RALY (RALY heterogeneous nuclear ribonucleoprotein), Bos taurus

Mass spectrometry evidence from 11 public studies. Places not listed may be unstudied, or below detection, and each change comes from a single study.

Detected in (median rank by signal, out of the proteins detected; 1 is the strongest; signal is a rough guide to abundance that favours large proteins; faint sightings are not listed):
- MDBK cells — rank 320 of 3100 (1 study)
- myoblasts — rank 430 of 4800 (1 study)
- MDBK cells (Bos taurus with Caprine alphaherpesvirus 1) — rank 430 of 3100 (1 study)
- blastocyst — rank 750 of 2200 (2 studies, 680 to 820)
- anterior pituitary — rank 1200 of 3800 (1 study)
- testis — rank 1500 of 4400 (1 study)
- rumen epithelium — rank 1200 of 3000 (1 study)
- cumulus cells — rank 1300 of 2100 (1 study)
- kidney — rank 2100 of 5200 (1 study)
- arcuate nucleus — rank 2600 of 4300 (1 study)
- granulosa cells — rank 2800 of 4100 (1 study)

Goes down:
- conventional differentiation medium vs undifferentiated myoblasts in myoblast medium [primary bovine myoblast lines derived from skeletal muscle and expanded in culture]: 1.6x (n=2)